## Gallus gallus CD34, Uncharacterized protein

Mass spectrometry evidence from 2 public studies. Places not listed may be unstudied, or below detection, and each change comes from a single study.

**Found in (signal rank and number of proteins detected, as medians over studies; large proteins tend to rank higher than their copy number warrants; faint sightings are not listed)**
bursa of Fabricius (Gallus gallus with Reticuloendotheliosis virus) — rank 3800 of 5600 (1 study)

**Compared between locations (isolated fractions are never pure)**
migrasomes (collagen) vs cell body, in Gallus gallus embryo cells: 3.3-fold higher (n=3)
migrasomes (trypsin) vs cell body, in Gallus gallus embryo cells: 2.9-fold higher (n=2)